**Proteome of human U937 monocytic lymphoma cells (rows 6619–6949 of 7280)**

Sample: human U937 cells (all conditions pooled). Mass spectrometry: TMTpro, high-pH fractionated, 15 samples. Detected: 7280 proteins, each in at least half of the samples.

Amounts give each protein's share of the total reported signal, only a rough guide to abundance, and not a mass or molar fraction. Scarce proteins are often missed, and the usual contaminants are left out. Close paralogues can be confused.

GGPS1 (Geranylgeranyl pyrophosphate synthase): 8.1 ppm; MAP4K3 (Mitogen-activated protein kinase kinase kinase kinase 3): 8.1 ppm; CTNNAL1 (Alpha-catulin): 8.1 ppm; PRELID3B (PRELI domain containing protein 3B): 8.1 ppm; STARD4 (StAR-related lipid transfer protein 4): 8 ppm; CLGN (Calmegin): 8 ppm; LNX2 (Ligand of Numb protein X 2): 8 ppm; SBNO2 (Protein strawberry notch homolog 2): 8 ppm; ANKH (Mineralization regulator ANKH): 8 ppm; FBXL3 (F-box/LRR-repeat protein 3): 8 ppm; PDF (Peptide deformylase, mitochondrial): 8 ppm; HOXA11 (Homeobox protein Hox-A11): 8 ppm; DST (Dystonin): 8 ppm; CDK19 (Cyclin-dependent kinase 19): 8 ppm; SMG5 (Nonsense-mediated mRNA decay factor SMG5): 8 ppm; GMPR (GMP reductase 1): 7.9 ppm; B4GAT1 (Beta-1,4-glucuronyltransferase 1): 7.9 ppm; VPS13B (Intermembrane lipid transfer protein VPS13B): 7.9 ppm; OGDHL (2-oxoglutarate dehydrogenase-like, mitochondrial): 7.9 ppm; PRDM15 (PR domain zinc finger protein 15): 7.9 ppm; RNF149 (E3 ubiquitin-protein ligase RNF149): 7.9 ppm; MT-ND5 (NADH-ubiquinone oxidoreductase chain 5): 7.9 ppm; ZNF552 (Zinc finger protein 552): 7.9 ppm; B3GNT2 (N-acetyllactosaminide beta-1,3-N-acetylglucosaminyltransferase 2): 7.9 ppm.
TPRA1 (Transmembrane protein adipocyte-associated 1): 7.9 ppm; TMEM127 (Transmembrane protein 127): 7.9 ppm; PUSL1 (tRNA pseudouridine synthase-like 1): 7.8 ppm; ZNF507 (Zinc finger protein 507): 7.8 ppm; VMP1 (Vacuole membrane protein 1): 7.8 ppm; BICRAL (BRD4-interacting chromatin-remodeling complex-associated protein-like): 7.8 ppm; SIRT7 (NAD-dependent protein deacetylase sirtuin-7): 7.8 ppm; LRATD2 (Protein LRATD2): 7.8 ppm; PABIR1 (PPP2R1A-PPP2R2A-interacting phosphatase regulator 1): 7.8 ppm; FDX2 (Ferredoxin-2, mitochondrial): 7.8 ppm; TANC2 (Protein TANC2): 7.8 ppm; SEC14L1 (SEC14-like protein 1): 7.8 ppm; PHKG2 (Phosphorylase b kinase gamma catalytic chain, liver/testis isoform): 7.8 ppm; ZNF761 (Zinc finger protein 761): 7.7 ppm; OAF (Out at first protein homolog): 7.7 ppm; FZR1 (Fizzy-related protein homolog): 7.7 ppm; GTPBP8 (GTP-binding protein 8): 7.7 ppm; COMTD1 (Catechol O-methyltransferase domain-containing protein 1): 7.7 ppm; CSGALNACT2 (Chondroitin sulfate N-acetylgalactosaminyltransferase 2): 7.7 ppm; PDIK1L (Serine/threonine-protein kinase PDIK1L): 7.7 ppm; LST1 (Leukocyte-specific transcript 1 protein): 7.7 ppm; FAM177A1 (Protein FAM177A1): 7.7 ppm; NEGR1 (Neuronal growth regulator 1): 7.7 ppm; CDC6 (Cell division control protein 6 homolog): 7.6 ppm.
MIER3 (Mesoderm induction early response protein 3): 7.6 ppm; GAB3 (GRB2-associated-binding protein 3): 7.6 ppm; STX2 (Syntaxin-2): 7.6 ppm; MAPK6 (Mitogen-activated protein kinase 6): 7.6 ppm; EPC1 (Enhancer of polycomb homolog 1): 7.6 ppm; D2HGDH (D-2-hydroxyglutarate dehydrogenase, mitochondrial): 7.6 ppm; PI4K2A (Phosphatidylinositol 4-kinase type 2-alpha): 7.6 ppm; NCS1 (Neuronal calcium sensor 1): 7.6 ppm; BTRC (F-box/WD repeat-containing protein 1A): 7.6 ppm; ZXDC (Zinc finger protein ZXDC): 7.5 ppm; YIF1A (Protein YIF1A): 7.5 ppm; PROSER1 (Proline and serine-rich protein 1): 7.5 ppm; ZNF3 (Zinc finger protein 3): 7.5 ppm; CHST2 (Carbohydrate sulfotransferase 2): 7.5 ppm; RAB3IP (Rab-3A-interacting protein): 7.5 ppm; NIT1 (Deaminated glutathione amidase): 7.5 ppm; EEF1A2 (Elongation factor 1-alpha 2): 7.5 ppm; NXT1 (NTF2-related export protein 1): 7.5 ppm; AGRN (Agrin): 7.5 ppm; SLC25A35 (Solute carrier family 25 member 35): 7.5 ppm; LYRM2 (LYR motif-containing protein 2): 7.5 ppm; ZNF98 (Zinc finger protein 98): 7.4 ppm; SREBF2 (Sterol regulatory element-binding protein 2): 7.4 ppm; ZFYVE27 (Protrudin): 7.4 ppm.
OXLD1 (Oxidoreductase-like domain-containing protein 1): 7.4 ppm; FOXJ2 (Forkhead box protein J2): 7.3 ppm; NKAPD1 (Uncharacterized protein NKAPD1): 7.3 ppm; ST7 (Suppressor of tumorigenicity 7 protein): 7.3 ppm; COP1 (E3 ubiquitin-protein ligase COP1): 7.3 ppm; APBA2 (Amyloid-beta A4 precursor protein-binding family A member 2): 7.3 ppm; RAB20 (Ras-related protein Rab-20): 7.3 ppm; ZNF616 (Zinc finger protein 616): 7.3 ppm; TMEM44 (Transmembrane protein 44): 7.2 ppm; ZBTB44 (Zinc finger and BTB domain-containing protein 44): 7.2 ppm; RNLS (Renalase): 7.2 ppm; GIMAP1 (GTPase IMAP family member 1): 7.2 ppm; MYNN (Myoneurin): 7.2 ppm; PIMREG (Protein PIMREG): 7.2 ppm; FAM83D (Protein FAM83D): 7.2 ppm; IRF1 (Interferon regulatory factor 1): 7.2 ppm; ACTMAP (Actin maturation protease): 7.2 ppm; TRAIP (E3 ubiquitin-protein ligase TRAIP): 7.2 ppm; RFXANK (DNA-binding protein RFXANK): 7.2 ppm; GTF2H5 (General transcription factor IIH subunit 5): 7.2 ppm; ZNF611 (Zinc finger protein 611): 7.2 ppm; SLC12A2 (Solute carrier family 12 member 2): 7.2 ppm; ZBTB3 (Zinc finger and BTB domain-containing protein 3): 7.2 ppm; HIDE1 (Protein HIDE1): 7.2 ppm.
MTF1 (Metal regulatory transcription factor 1): 7.1 ppm; LATS2 (Serine/threonine-protein kinase LATS2): 7.1 ppm; SLC25A28 (Mitoferrin-2): 7.1 ppm; TRAF7 (E3 ubiquitin-protein ligase TRAF7): 7.1 ppm; PANK1 (Pantothenate kinase 1): 7.1 ppm; EFCAB14 (EF-hand calcium-binding domain-containing protein 14): 7.1 ppm; VAMP2 (Vesicle-associated membrane protein 2): 7.1 ppm; IFNAR2 (Interferon alpha/beta receptor 2): 7.1 ppm; ITPRIP (Inositol 1,4,5-trisphosphate receptor-interacting protein): 7 ppm; ZNF136 (Zinc finger protein 136): 7 ppm; PTRH1 (Peptidyl-tRNA hydrolase): 7 ppm; CYHR1 (Cysteine and histidine-rich protein 1): 7 ppm; DMPK (Myotonin-protein kinase): 7 ppm; SAV1 (Protein salvador homolog 1): 7 ppm; TYRO3 (Tyrosine-protein kinase receptor TYRO3): 7 ppm; ADA2 (Adenosine deaminase 2): 7 ppm; MNDA (Myeloid cell nuclear differentiation antigen): 7 ppm; ZNF28 (Zinc finger protein 28): 7 ppm; CHD6 (Chromodomain-helicase-DNA-binding protein 6): 6.9 ppm; CDIPT (CDP-diacylglycerol--inositol 3-phosphatidyltransferase): 6.9 ppm; CCDC82 (Coiled-coil domain-containing protein 82): 6.9 ppm; BMP1 (Bone morphogenetic protein 1): 6.9 ppm; NUDT22 (Uridine diphosphate glucose pyrophosphatase NUDT22): 6.9 ppm; ST8SIA4 (CMP-N-acetylneuraminate-poly-alpha-2,8-sialyltransferase): 6.9 ppm.
ZCCHC2 (Zinc finger CCHC domain-containing protein 2): 6.9 ppm; RUFY3 (Protein RUFY3): 6.9 ppm; ADARB1 (Double-stranded RNA-specific editase 1): 6.9 ppm; SZT2 (KICSTOR complex protein SZT2): 6.8 ppm; CCNYL1 (Cyclin-Y-like protein 1): 6.8 ppm; MNT (Max-binding protein MNT): 6.8 ppm; TAF1B (TATA box-binding protein-associated factor RNA polymerase I subunit B): 6.8 ppm; LAMTOR3 (Ragulator complex protein LAMTOR3): 6.8 ppm; RAB23 (Ras-related protein Rab-23): 6.8 ppm; KIAA0586 (Protein TALPID3): 6.8 ppm; SMURF2 (E3 ubiquitin-protein ligase SMURF2): 6.8 ppm; ANAPC13 (Anaphase-promoting complex subunit 13): 6.8 ppm; BOD1 (Biorientation of chromosomes in cell division protein 1): 6.8 ppm; EIF1B (Eukaryotic translation initiation factor 1b): 6.8 ppm; SH3TC1 (SH3 domain and tetratricopeptide repeat-containing protein 1): 6.8 ppm; FIG4 (Polyphosphoinositide phosphatase): 6.7 ppm; KPTN (KICSTOR complex protein kaptin): 6.7 ppm; ZNF267 (Zinc finger protein 267): 6.7 ppm; ZNF511 (Zinc finger protein 511): 6.7 ppm; HENMT1 (Small RNA 2'-O-methyltransferase): 6.7 ppm; C1orf174 (UPF0688 protein C1orf174): 6.7 ppm; NLRX1 (NLR family member X1): 6.7 ppm; ITM2C (Integral membrane protein 2C): 6.7 ppm; APOBEC3D (DNA dC->dU-editing enzyme APOBEC-3D): 6.7 ppm.
RPLP0P6 (Putative ribosomal protein uL10-like): 6.6 ppm; CIAO2B (Cytosolic iron-sulfur assembly component 2B): 6.6 ppm; TUBB2B (Tubulin beta-2B chain): 6.6 ppm; TRADD (Tumor necrosis factor receptor type 1-associated DEATH domain protein): 6.6 ppm; PEX7 (Peroxisomal targeting signal 2 receptor): 6.6 ppm; ZNF296 (Zinc finger protein 296): 6.6 ppm; DTX2 (Probable E3 ubiquitin-protein ligase DTX2): 6.6 ppm; ABHD6 (Monoacylglycerol lipase ABHD6): 6.6 ppm; TNIP2 (TNFAIP3-interacting protein 2): 6.6 ppm; NEK2 (Serine/threonine-protein kinase Nek2): 6.5 ppm; PPT2 (Lysosomal thioesterase PPT2): 6.5 ppm; ZBTB7A (Zinc finger and BTB domain-containing protein 7A): 6.5 ppm; CARD16 (Caspase recruitment domain-containing protein 16): 6.5 ppm; TAF4B (Transcription initiation factor TFIID subunit 4B): 6.5 ppm; BRF2 (Transcription factor IIIB 50 kDa subunit): 6.5 ppm; TBPL1 (TATA box-binding protein-like 1): 6.5 ppm; AIRIM (AFG2-interacting ribosome maturation factor): 6.5 ppm; MBNL1 (Muscleblind-like protein 1): 6.5 ppm; ST6GALNAC3 (Alpha-N-acetylgalactosaminide alpha-2,6-sialyltransferase 3): 6.5 ppm; ZNF581 (Zinc finger protein 581): 6.5 ppm; FHIP2B (FHF complex subunit HOOK-interacting protein 2B): 6.5 ppm; DTWD1 (tRNA-uridine aminocarboxypropyltransferase 1): 6.5 ppm; ANKRD16 (Ankyrin repeat domain-containing protein 16): 6.5 ppm; ZNF518A (Zinc finger protein 518A): 6.5 ppm.
GBA2 (Non-lysosomal glucosylceramidase): 6.4 ppm; FERRY3 (Ferry endosomal RAB5 effector complex subunit 3): 6.4 ppm; MOB3B (MOB kinase activator 3B): 6.4 ppm; GABPB2 (GA-binding protein subunit beta-2): 6.4 ppm; SLCO4C1 (Solute carrier organic anion transporter family member 4C1): 6.3 ppm; TPCN1 (Two pore channel protein 1): 6.3 ppm; CLEC16A (Protein CLEC16A): 6.3 ppm; TMEM242 (Transmembrane protein 242): 6.3 ppm; IL10RB (Interleukin-10 receptor subunit beta): 6.3 ppm; ZCCHC7 (Zinc finger CCHC domain-containing protein 7): 6.3 ppm; MED9 (Mediator of RNA polymerase II transcription subunit 9): 6.3 ppm; SESN2 (Sestrin-2): 6.3 ppm; CDK3 (Cyclin-dependent kinase 3): 6.3 ppm; SNRNP25 (U11/U12 small nuclear ribonucleoprotein 25 kDa protein): 6.3 ppm; PLEKHF1 (Pleckstrin homology domain-containing family F member 1): 6.3 ppm; ELK1 (ETS domain-containing protein Elk-1): 6.2 ppm; MFSD5 (Molybdate-anion transporter): 6.2 ppm; PECAM1 (Platelet endothelial cell adhesion molecule): 6.2 ppm; SFMBT1 (Scm-like with four MBT domains protein 1): 6.2 ppm; DEGS1 (Sphingolipid delta(4)-desaturase DES1): 6.2 ppm; E4F1 (Transcription factor E4F1): 6.2 ppm; ASB3 (Ankyrin repeat and SOCS box protein 3): 6.2 ppm; POLQ (DNA polymerase theta): 6.2 ppm; DOCK1 (Dedicator of cytokinesis protein 1): 6.2 ppm.
TMEM87B (Transmembrane protein 87B): 6.2 ppm; WWOX (WW domain-containing oxidoreductase): 6.1 ppm; NR2C1 (Nuclear receptor subfamily 2 group C member 1): 6.1 ppm; ZNF33A (Zinc finger protein 33A): 6.1 ppm; DNAJC18 (DnaJ homolog subfamily C member 18): 6.1 ppm; DCAF4 (DDB1- and CUL4-associated factor 4): 6.1 ppm; GGACT (Gamma-glutamylaminecyclotransferase): 6.1 ppm; SMIM19 (Small integral membrane protein 19): 6.1 ppm; ZNF227 (Zinc finger protein 227): 6.1 ppm; FCHO2 (F-BAR domain only protein 2): 6 ppm; RFWD3 (E3 ubiquitin-protein ligase RFWD3): 6 ppm; KXD1 (KxDL motif-containing protein 1): 6 ppm; SLC25A36 (Solute carrier family 25 member 36): 6 ppm; TINF2 (TERF1-interacting nuclear factor 2): 6 ppm; PHC3 (Polyhomeotic-like protein 3): 6 ppm; ZNF76 (Zinc finger protein 76): 6 ppm; CD300A (CMRF35-like molecule 8): 6 ppm; CDIN1 (CDAN1-interacting nuclease 1): 6 ppm; SUMO1P1 (Small ubiquitin-related modifier 5): 6 ppm; CPEB2 (Cytoplasmic polyadenylation element-binding protein 2): 6 ppm; JMY (Junction-mediating and -regulatory protein): 6 ppm; MAP3K1 (Mitogen-activated protein kinase kinase kinase 1): 5.9 ppm; TMEM129 (E3 ubiquitin-protein ligase TM129): 5.9 ppm; ALDH1A1 (Aldehyde dehydrogenase 1A1): 5.9 ppm.
RNF25 (E3 ubiquitin-protein ligase RNF25): 5.9 ppm; PDCD7 (Programmed cell death protein 7): 5.9 ppm; NAV1 (Neuron navigator 1): 5.9 ppm; ALDH1A2 (Retinal dehydrogenase 2): 5.9 ppm; CCM2 (Cerebral cavernous malformations 2 protein): 5.9 ppm; KIF9 (Kinesin-like protein KIF9): 5.9 ppm; MVP (Major vault protein): 5.9 ppm; CHML (Rab proteins geranylgeranyltransferase component A 2): 5.9 ppm; CARD6 (Caspase recruitment domain-containing protein 6): 5.9 ppm; PDK2 ([Pyruvate dehydrogenase (acetyl-transferring)] kinase isozyme 2, mitochondrial): 5.9 ppm; SLC25A16 (Solute carrier family 25 member 16): 5.9 ppm; GAB1 (GRB2-associated-binding protein 1): 5.9 ppm; CEP20 (Centrosomal protein 20): 5.8 ppm; CBLB (E3 ubiquitin-protein ligase CBL-B): 5.8 ppm; TSEN15 (tRNA-splicing endonuclease subunit Sen15): 5.8 ppm; IFT56 (Intraflagellar transport protein 56): 5.8 ppm; KIAA0232 (Uncharacterized protein KIAA0232): 5.8 ppm; TSPAN33 (Tetraspanin-33): 5.7 ppm; STN1 (CST complex subunit STN1): 5.7 ppm; CASP10 (Caspase-10): 5.7 ppm; CCDC18 (Coiled-coil domain-containing protein 18): 5.7 ppm; DUSP7 (Dual specificity protein phosphatase 7): 5.7 ppm; ZNF713 (Zinc finger protein 713): 5.7 ppm; CTDSP1 (Carboxy-terminal domain RNA polymerase II polypeptide A small phosphatase 1): 5.7 ppm.
TAFAZZIN (Tafazzin): 5.7 ppm; DNAJC25 (DnaJ homolog subfamily C member 25): 5.7 ppm; HCFC2 (Host cell factor 2): 5.7 ppm; ZNF621 (Zinc finger protein 621): 5.7 ppm; TRIB3 (Tribbles homolog 3): 5.7 ppm; TNFRSF1A (Tumor necrosis factor receptor superfamily member 1A): 5.6 ppm; TMEM135 (Transmembrane protein 135): 5.6 ppm; CRY2 (Cryptochrome-2): 5.6 ppm; TANGO2 (Transport and Golgi organization protein 2 homolog): 5.6 ppm; ANKLE1 (Ankyrin repeat and LEM domain-containing protein 1): 5.6 ppm; ETV3 (ETS translocation variant 3): 5.6 ppm; MEX3D (RNA-binding protein MEX3D): 5.6 ppm; SOBP (Sine oculis-binding protein homolog): 5.6 ppm; POC1B (POC1 centriolar protein homolog B): 5.6 ppm; POP5 (Ribonuclease P/MRP protein subunit POP5): 5.5 ppm; JADE1 (Protein Jade-1): 5.5 ppm; MT1G (Metallothionein-1G): 5.5 ppm; ZNRF1 (E3 ubiquitin-protein ligase ZNRF1): 5.5 ppm; RANGRF (Ran guanine nucleotide release factor): 5.5 ppm; HSP90AA4P (Putative heat shock protein HSP 90-alpha A4): 5.5 ppm; RAPGEF2 (Rap guanine nucleotide exchange factor 2): 5.5 ppm; TOM1L2 (TOM1-like protein 2): 5.5 ppm; HIC2 (Hypermethylated in cancer 2 protein): 5.5 ppm; FAM234A (Protein FAM234A): 5.5 ppm.
MRPL54 (Large ribosomal subunit protein mL54): 5.5 ppm; GOLGA8N (Golgin subfamily A member 8N): 5.4 ppm; BCAS3 (BCAS3 microtubule associated cell migration factor): 5.4 ppm; SERINC3 (Serine incorporator 3): 5.4 ppm; KMT5B (Histone-lysine N-methyltransferase KMT5B): 5.4 ppm; PLS3 (Plastin-3): 5.4 ppm; PON2 (Serum paraoxonase/arylesterase 2): 5.4 ppm; HSP90AB4P (Putative heat shock protein HSP 90-beta 4): 5.3 ppm; SCYL3 (Protein-associating with the carboxyl-terminal domain of ezrin): 5.3 ppm; TRDMT1 (tRNA (cytosine(38)-C(5))-methyltransferase): 5.3 ppm; TET3 (Methylcytosine dioxygenase TET3): 5.3 ppm; PJA1 (E3 ubiquitin-protein ligase Praja-1): 5.3 ppm; MYO1E (Unconventional myosin-Ie): 5.3 ppm; ZNF66 (Zinc finger protein 66): 5.3 ppm; POLM (DNA-directed DNA/RNA polymerase mu): 5.3 ppm; RPL3L (Ribosomal protein uL3-like): 5.3 ppm; PDE8A (High affinity cAMP-specific and IBMX-insensitive 3',5'-cyclic phosphodiesterase 8A): 5.2 ppm; TMEM59 (Transmembrane protein 59): 5.2 ppm; ARL6 (ADP-ribosylation factor-like protein 6): 5.2 ppm; GON4L (GON-4-like protein): 5.2 ppm; GALNT4 (Polypeptide N-acetylgalactosaminyltransferase 4): 5.2 ppm; ATP1A4 (Sodium/potassium-transporting ATPase subunit alpha-4): 5.2 ppm; SUFU (Suppressor of fused homolog): 5.2 ppm; TTC21B (Tetratricopeptide repeat protein 21B): 5.1 ppm.
NBEA (Neurobeachin): 5.1 ppm; ARL15 (ADP-ribosylation factor-like protein 15): 5.1 ppm; ZBED5 (Zinc finger BED domain-containing protein 5): 5.1 ppm; FAM219A (Protein FAM219A): 5.1 ppm; COPRS (Coordinator of PRMT5 and differentiation stimulator): 5.1 ppm; PARVB (Beta-parvin): 5.1 ppm; UBE2E3 (Ubiquitin-conjugating enzyme E2 E3): 5.1 ppm; HSP90B2P (Putative endoplasmin-like protein): 5.1 ppm; PNPLA2 (Patatin-like phospholipase domain-containing protein 2): 5.1 ppm; MITD1 (MIT domain-containing protein 1): 5.1 ppm; NDOR1 (NADPH-dependent diflavin oxidoreductase 1): 5.1 ppm; RINL (Ras and Rab interactor-like protein): 5.1 ppm; MMAA (Methylmalonic aciduria type A protein, mitochondrial): 5.1 ppm; CMTM7 (CKLF-like MARVEL transmembrane domain-containing protein 7): 5 ppm; JOSD1 (Josephin-1): 5 ppm; UTP14C (U3 small nucleolar RNA-associated protein 14 homolog C): 5 ppm; HSP90AA2P (Heat shock protein HSP 90-alpha A2): 5 ppm; ULK1 (Serine/threonine-protein kinase ULK1): 5 ppm; RCCD1 (RCC1 domain-containing protein 1): 5 ppm; ZSCAN29 (Zinc finger and SCAN domain-containing protein 29): 5 ppm; UQCC6 (Ubiquinol-cytochrome c reductase complex assembly factor 6): 5 ppm; SENP8 (Sentrin-specific protease 8): 5 ppm; CD302 (CD302 antigen): 5 ppm; SEPHS2 (Selenide, water dikinase 2): 5 ppm.
PACS1 (Phosphofurin acidic cluster sorting protein 1): 5 ppm; ZNF114 (Zinc finger protein 114): 5 ppm; ANTXR2 (Anthrax toxin receptor 2): 5 ppm; ZNF180 (Zinc finger protein 180): 5 ppm; CHST11 (Carbohydrate sulfotransferase 11): 5 ppm; UBE3B (Ubiquitin-protein ligase E3B): 5 ppm; ZFP1 (Zinc finger protein 1 homolog): 5 ppm; WDR53 (WD repeat-containing protein 53): 4.9 ppm; JUP (Junction plakoglobin): 4.9 ppm; RETREG3 (Reticulophagy regulator 3): 4.9 ppm; ATP2A1 (Sarcoplasmic/endoplasmic reticulum calcium ATPase 1): 4.9 ppm; TYROBP (TYRO protein tyrosine kinase-binding protein): 4.9 ppm; DEAF1 (Deformed epidermal autoregulatory factor 1 homolog): 4.9 ppm; NEDD9 (Enhancer of filamentation 1): 4.9 ppm; GFOD2 (Glucose-fructose oxidoreductase domain-containing protein 2): 4.9 ppm; MT1E (Metallothionein-1E): 4.9 ppm; RTEL1 (Regulator of telomere elongation helicase 1): 4.9 ppm; COQ2 (4-hydroxybenzoate polyprenyltransferase, mitochondrial): 4.9 ppm; KIF16B (Kinesin-like protein KIF16B): 4.9 ppm.